# Bacillus subtilis ribC, Bifunctional riboflavin kinase/FMN adenylyltransferase [P54575]

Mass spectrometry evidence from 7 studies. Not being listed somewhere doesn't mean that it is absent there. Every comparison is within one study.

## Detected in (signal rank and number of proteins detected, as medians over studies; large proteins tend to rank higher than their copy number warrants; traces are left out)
* pellicle biofilm  #930 of 2500 (1 study)
* spores and germinating cells  #830 of 1500 (1 study)
* cultured cells  #950 of 1700 (5 studies, 590 to 1100)

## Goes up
* ymcA deletion vs wild type, late exponential phase [Bacillus subtilis 168 cells grown in LB]: 1.5× (n=4)